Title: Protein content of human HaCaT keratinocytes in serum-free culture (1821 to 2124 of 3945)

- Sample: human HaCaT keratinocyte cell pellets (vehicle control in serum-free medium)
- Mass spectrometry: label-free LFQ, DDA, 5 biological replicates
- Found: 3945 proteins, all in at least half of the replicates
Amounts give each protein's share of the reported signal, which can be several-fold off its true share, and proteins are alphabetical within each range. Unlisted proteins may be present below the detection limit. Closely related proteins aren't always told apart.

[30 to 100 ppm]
gene	protein
A0A1W2PRB8	Cofactor required for Sp1 transcriptional activation subunit 6
ACOX1	Peroxisomal acyl-coenzyme A oxidase 1
ADNP	Activity-dependent neuroprotector homeobox protein
AP2A2	AP-2 complex subunit alpha-2
ARFIP1	Arfaptin-1
ATP6V1D	V-type proton ATPase subunit D
BOP1	Ribosome biogenesis protein BOP1
BUD31	Protein BUD31 homolog
CDK5RAP3	CDK5 regulatory subunit-associated protein 3
CGN	Cingulin
CHLSN	Protein cholesin
CHMP3	Charged multivesicular body protein 3
CIRBP	Cold-inducible RNA-binding protein
COA6	Cytochrome c oxidase assembly factor 6 homolog
COX17	Cytochrome c oxidase copper chaperone
CRK	Adapter molecule crk
DDX54	ATP-dependent RNA helicase DDX54
DFFA	DNA fragmentation factor subunit alpha
DHCR24	Delta(24)-sterol reductase
DNAJC3	DnaJ homolog subfamily C member 3
DRAP1	Dr1-associated corepressor
DRG1	Developmentally-regulated GTP-binding protein 1
DYNC1LI1	Cytoplasmic dynein 1 light intermediate chain 1
DYNLRB1	Dynein light chain roadblock-type 1
EEF2K	Eukaryotic elongation factor 2 kinase
ERBIN	Erbin
FKBP8	Peptidyl-prolyl cis-trans isomerase FKBP8
IDE	Insulin-degrading enzyme
IK	Protein Red
KDM1A	Lysine-specific histone demethylase 1A
KRT77	Keratin, type II cytoskeletal 1b
L2HGDH	L-2-hydroxyglutarate dehydrogenase, mitochondrial
LGALS3BP	Galectin-3-binding protein
LMNTD2	Lamin tail domain-containing protein 2
LSS	Lanosterol synthase
LUC7L3	Luc7-like protein 3
MESD	LRP chaperone MESD
MRPL16	Large ribosomal subunit protein uL16m
MRPS16	Small ribosomal subunit protein bS16m
MSH6	DNA mismatch repair protein Msh6
MTX2	Metaxin-2
MVK	Mevalonate kinase
MYCBP	c-Myc-binding protein
NCBP3	Nuclear cap-binding protein subunit 3
NDUFAB1	Acyl carrier protein, mitochondrial
NEK9	Serine/threonine-protein kinase Nek9
NIT1	Deaminated glutathione amidase
NPM3	Nucleoplasmin-3
NUP205	Nuclear pore complex protein Nup205
OCIAD2	OCIA domain-containing protein 2
OPTN	Optineurin
PDLIM7	PDZ and LIM domain protein 7
PHF14	PHD finger protein 14
PHF5A	PHD finger-like domain-containing protein 5A
PMM2	Phosphomannomutase 2
POLR2E	DNA-directed RNA polymerases I, II, and III subunit RPABC1
PPP5C	Serine/threonine-protein phosphatase 5
PRKAR2A	cAMP-dependent protein kinase type II-alpha regulatory subunit
PSMB10	Proteasome subunit beta type-10
PSMF1	Proteasome inhibitor PI31 subunit
PSPC1	Paraspeckle component 1
PUM3	Pumilio homolog 3
QDPR	Dihydropteridine reductase
RAB3GAP1	Rab3 GTPase-activating protein catalytic subunit
RAP2B/RAP2A	Ras-related protein Rap-2b
RHOT2	Mitochondrial Rho GTPase 2
RMDN1	Regulator of microtubule dynamics protein 1
RPF2	Ribosome production factor 2 homolog
SCPEP1	Retinoid-inducible serine carboxypeptidase
SDC1	Syndecan-1
SMCHD1	Structural maintenance of chromosomes flexible hinge domain-containing protein 1
SNRPE	Small nuclear ribonucleoprotein E
SRC	Proto-oncogene tyrosine-protein kinase Src
SRM	Spermidine synthase
TAPBP	Tapasin
TATDN1	Deoxyribonuclease TATDN1
TBL2	Transducin beta-like protein 2
TMEM109	Voltage-gated monoatomic cation channel TMEM109
TOR1AIP2	Torsin-1A-interacting protein 2
USP9X	Ubiquitin carboxyl-terminal hydrolase 9X
VBP1	Prefoldin subunit 3
WDR43	WD repeat-containing protein 43
YLPM1	YLP motif-containing protein 1
ZNF638	Zinc finger protein 638

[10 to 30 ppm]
gene name	protein name
AATF	Protein AATF
ACSF2	Medium-chain acyl-CoA ligase ACSF2, mitochondrial
ADH7	All-trans-retinol dehydrogenase [NAD(+)] ADH7
AGK	Acylglycerol kinase, mitochondrial
AMOT	Angiomotin
AP1G1	AP-1 complex subunit gamma-1
AP3M1	AP-3 complex subunit mu-1
APIP	Methylthioribulose-1-phosphate dehydratase
ARAP1	Arf-GAP with Rho-GAP domain, ANK repeat and PH domain-containing protein 1
ARF4	ADP-ribosylation factor 4
ARIH1	E3 ubiquitin-protein ligase ARIH1
ARL8A	ADP-ribosylation factor-like protein 8A
ASH2L	Set1/Ash2 histone methyltransferase complex subunit ASH2
ATL2	Atlastin-2
ATP6V1B1	V-type proton ATPase subunit B, kidney isoform
ATP6V1F	V-type proton ATPase subunit F
ATXN3	Ataxin-3
BAG6	Large proline-rich protein BAG6
BRD4	Bromodomain-containing protein 4
BTF3L4	Transcription factor BTF3 homolog 4
BZW1	eIF5-mimic protein 2
CAB39	Calcium-binding protein 39
CARMIL1	F-actin-uncapping protein LRRC16A
CASP1	Caspase-1
CBX8	Chromobox protein homolog 8
CCDC124	Coiled-coil domain-containing protein 124
CCDC50	Coiled-coil domain-containing protein 50
CCDC86	Coiled-coil domain-containing protein 86
CD109	CD109 antigen
CD46	Membrane cofactor protein
CD47	Leukocyte surface antigen CD47
CDC42EP4	Cdc42 effector protein 4
CDK5	Cyclin-dependent kinase 5
CFDP1	Craniofacial development protein 1
CHMP1A	Charged multivesicular body protein 1a
COX7C	Cytochrome c oxidase subunit 7C, mitochondrial
CPNE1	Copine-1
CPSF1	Cleavage and polyadenylation specificity factor subunit 1
CREB1	Cyclic AMP-responsive element-binding protein 1
CREBBP	CREB-binding protein
CSNK1D/CSNK1E	Casein kinase I isoform delta
CTSA	Lysosomal protective protein
DAP3	Small ribosomal subunit protein mS29
DBT	Lipoamide acyltransferase component of branched-chain alpha-keto acid dehydrogenase complex, mitochondrial
DCUN1D1	DCN1-like protein 1
DDAH1	N(G),N(G)-dimethylarginine dimethylaminohydrolase 1
DDRGK1	DDRGK domain-containing protein 1
DHX29	ATP-dependent RNA helicase DHX29
DHX38	Pre-mRNA-splicing factor ATP-dependent RNA helicase PRP16
DIP2B	Disco-interacting protein 2 homolog B
DPM1	Dolichol-phosphate mannosyltransferase subunit 1
DPYSL3	Dihydropyrimidinase-related protein 3
ECHDC1	Ethylmalonyl-CoA decarboxylase
EIF4A2	Eukaryotic initiation factor 4A-II
ELF1	ETS-related transcription factor Elf-1
EPHX2	Bifunctional epoxide hydrolase 2
ERAP1	Endoplasmic reticulum aminopeptidase 1
EXOC1	Exocyst complex component 1
EXOC7	Exocyst complex component 7
FAM83B	Protein FAM83B
FECH	Ferrochelatase, mitochondrial
FLG	Filaggrin
FLOT1	Flotillin-1
FXR1	RNA-binding protein FXR1
FZD6	Frizzled-6
GALNT7	N-acetylgalactosaminyltransferase 7
GIGYF2	GRB10-interacting GYF protein 2
GLTP	Glycolipid transfer protein
GLYR1	Cytokine-like nuclear factor N-PAC
GMDS	GDP-mannose 4,6 dehydratase
GNA13	Guanine nucleotide-binding protein subunit alpha-13
GOLGB1	Golgin subfamily B member 1
GSK3B	Glycogen synthase kinase-3 beta
GUK1	Guanylate kinase
HAGH	Hydroxyacylglutathione hydrolase, mitochondrial
HMOX2	Heme oxygenase 2
HNRNPLL	Heterogeneous nuclear ribonucleoprotein L-like
IFIT1	Antiviral innate immune response effector IFIT1
IFIT3	Interferon-induced protein with tetratricopeptide repeats 3
ILVBL	2-hydroxyacyl-CoA lyase 2
IPO4	Importin-4
IPO7	Importin-7
ISOC1	Isochorismatase domain-containing protein 1
IVD	Isovaleryl-CoA dehydrogenase, mitochondrial
KDSR	3-ketodihydrosphingosine reductase
LAMTOR5	Ragulator complex protein LAMTOR5
LARP7	La-related protein 7
LEMD3	Inner nuclear membrane protein Man1
LLGL2	LLGL scribble cell polarity complex component 2
LPCAT2	Lysophosphatidylcholine acyltransferase 2
LRPAP1	Alpha-2-macroglobulin receptor-associated protein
LRRC1	Leucine-rich repeat-containing protein 1
LRRC8A	Volume-regulated anion channel subunit LRRC8A
LSM14A	Protein LSM14 homolog A
LZTFL1	Leucine zipper transcription factor-like protein 1
M0QYT0	RRM domain-containing protein
MAD1L1	Mitotic spindle assembly checkpoint protein MAD1
MAP2K3	Dual specificity mitogen-activated protein kinase kinase 3
MMAB	Corrinoid adenosyltransferase MMAB
MMP14	Matrix metalloproteinase-14
MMUT	Methylmalonyl-CoA mutase, mitochondrial
MPI	Mannose-6-phosphate isomerase
MRPL14	Large ribosomal subunit protein uL14m
MRPL2	Large ribosomal subunit protein uL2m
MRPL22	Large ribosomal subunit protein uL22m
MRPL37	Large ribosomal subunit protein mL37
MRPL43	Large ribosomal subunit protein mL43
MRPL49	Large ribosomal subunit protein mL49
MRPS11	Small ribosomal subunit protein uS11m
MRPS21	Small ribosomal subunit protein bS21m
MRPS26	Small ribosomal subunit protein mS26
MRPS33	Small ribosomal subunit protein mS33
MRPS5	Small ribosomal subunit protein uS5m
MRPS9	Small ribosomal subunit protein uS9m
MTHFD1L	Monofunctional C1-tetrahydrofolate synthase, mitochondrial
MTHFS	5-formyltetrahydrofolate cyclo-ligase
NCLN	BOS complex subunit NCLN
NDUFA6	NADH dehydrogenase [ubiquinone] 1 alpha subcomplex subunit 6
NDUFB6	NADH dehydrogenase [ubiquinone] 1 beta subcomplex subunit 6
NDUFB9	NADH dehydrogenase [ubiquinone] 1 beta subcomplex subunit 9
NIF3L1	NIF3-like protein 1
NMT1	Glycylpeptide N-tetradecanoyltransferase 1
NOSIP	Nitric oxide synthase-interacting protein
NUP107	Nuclear pore complex protein Nup107
NUP37	Nucleoporin Nup37
NUP88	Nuclear pore complex protein Nup88
PAF1	RNA polymerase II-associated factor 1 homolog
PARP4	Protein mono-ADP-ribosyltransferase PARP4
PBXIP1	Pre-B-cell leukemia transcription factor-interacting protein 1
PCYOX1	Prenylcysteine oxidase 1
PDP1	[Pyruvate dehydrogenase [acetyl-transferring]]-phosphatase 1, mitochondrial
PDS5A	Sister chromatid cohesion protein PDS5 homolog A
PELP1	Proline-, glutamic acid- and leucine-rich protein 1
PFDN5	Prefoldin subunit 5
PGAM5	Serine/threonine-protein phosphatase PGAM5, mitochondrial
PGP	Glycerol-3-phosphate phosphatase
PHPT1	14 kDa phosphohistidine phosphatase
PLAA	Phospholipase A-2-activating protein
PODXL	Podocalyxin
POFUT1	GDP-fucose protein O-fucosyltransferase 1
PPIG	Peptidyl-prolyl cis-trans isomerase G
PPP1CC	Serine/threonine-protein phosphatase PP1-gamma catalytic subunit
PPP1R14B	Protein phosphatase 1 regulatory subunit 14B
PPP2R5D	Serine/threonine-protein phosphatase 2A 56 kDa regulatory subunit delta isoform
PPT1	Palmitoyl-protein thioesterase 1
PPWD1	Peptidylprolyl isomerase domain and WD repeat-containing protein 1
PQBP1	Polyglutamine-binding protein 1
PRKRA	Interferon-inducible double-stranded RNA-dependent protein kinase activator A
PRRC2A	Protein PRRC2A
PSMB9	Proteasome subunit beta type-9
PTCD3	Small ribosomal subunit protein mS39
PTPN11	Tyrosine-protein phosphatase non-receptor type 11
PTPN6	Tyrosine-protein phosphatase non-receptor type 6
PUM1	Pumilio homolog 1
PUS1	Pseudouridylate synthase 1 homolog
PYCR3	Pyrroline-5-carboxylate reductase 3
RAB18	Ras-related protein Rab-18
RAB35	Ras-related protein Rab-35
RAB38	Ras-related protein Rab-38
RAB5B	Ras-related protein Rab-5B
RANBP3	Ran-binding protein 3
RBM28	RNA-binding protein 28
RELA	Transcription factor p65
RIDA	2-iminobutanoate/2-iminopropanoate deaminase
RPL7L1	Ribosomal protein uL30-like
RSF1	Remodeling and spacing factor 1
SAFB2	Scaffold attachment factor B2
SAR1A	Small COPII coat GTPase SAR1A
SCAF4	SR-related and CTD-associated factor 4
SEC23IP	SEC23-interacting protein
SEC61B	Protein transport protein Sec61 subunit beta
SERPINB8	Serpin B8
SH3BGRL	Adapter SH3BGRL
SIN3A	Paired amphipathic helix protein Sin3a
SKIC8	Superkiller complex protein 8
SLC1A5	Neutral amino acid transporter B(0)
SLC7A1	High affinity cationic amino acid transporter 1
SMARCA4	SWI/SNF-related matrix-associated actin-dependent regulator of chromatin subfamily A member 4
SMARCD2	SWI/SNF-related matrix-associated actin-dependent regulator of chromatin subfamily D member 2
SMNDC1	Survival of motor neuron-related-splicing factor 30
SPCS3	Signal peptidase complex subunit 3
SREK1	Splicing regulatory glutamine/lysine-rich protein 1
SRPRA	Signal recognition particle receptor subunit alpha
SRRM1	Serine/arginine repetitive matrix protein 1
STAM2	Signal transducing adapter molecule 2
STK10	Serine/threonine-protein kinase 10
STK3	Serine/threonine-protein kinase 3
STK38	Serine/threonine-protein kinase 38
STK39	STE20/SPS1-related proline-alanine-rich protein kinase
STRBP	Spermatid perinuclear RNA-binding protein
STUB1	E3 ubiquitin-protein ligase CHIP
STX5	Syntaxin-5
SUPT6H	Transcription elongation factor SPT6
SURF6	Surfeit locus protein 6
SYTL1	Synaptotagmin-like protein 1
TAOK3	Serine/threonine-protein kinase TAO3
TARS2	Threonine--tRNA ligase, mitochondrial
TIMM21	Mitochondrial import inner membrane translocase subunit Tim21
TMED4	Transmembrane emp24 domain-containing protein 4
TNS4	Tensin-4
TOLLIP	Toll-interacting protein
TOMM7	Mitochondrial import receptor subunit TOM7 homolog
TRIR	Telomerase RNA component interacting RNase
TSNAX	Translin-associated protein X
TSR1	Pre-rRNA-processing protein TSR1 homolog
TXLNA	Alpha-taxilin
TXNIP	Thioredoxin-interacting protein
UBAC1	Ubiquitin-associated domain-containing protein 1
UBAP2	Ubiquitin-associated protein 2
UBR4	E3 ubiquitin-protein ligase UBR4
UBXN1	UBX domain-containing protein 1
UBXN4	UBX domain-containing protein 4
UFC1	Ubiquitin-fold modifier-conjugating enzyme 1
UTP14A	U3 small nucleolar RNA-associated protein 14 homolog A
VAC14	Protein VAC14 homolog
VPS28	Vacuolar protein sorting-associated protein 28 homolog
VPS4A	Vacuolar protein sorting-associated protein 4A
WDR82	WD repeat-containing protein 82
XAB2	Pre-mRNA-splicing factor SYF1
XPO7	Exportin-7